XP_003122699.2 – DNA damage-binding protein 1, Sus scrofa

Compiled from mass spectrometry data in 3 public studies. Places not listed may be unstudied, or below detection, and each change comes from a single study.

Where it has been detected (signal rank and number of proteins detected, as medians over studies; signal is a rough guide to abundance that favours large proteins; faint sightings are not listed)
* skeletal muscle (thigh) — rank 640 of 1700 (1 study)
* skeletal muscle (upper arm) — rank 650 of 1600 (1 study)
* skeletal muscle — rank 700 of 1800 (2 studies, 540 to 850)
* muscle satellite cells — rank 890 of 2700 (1 study)
* heart — rank 820 of 1700 (1 study)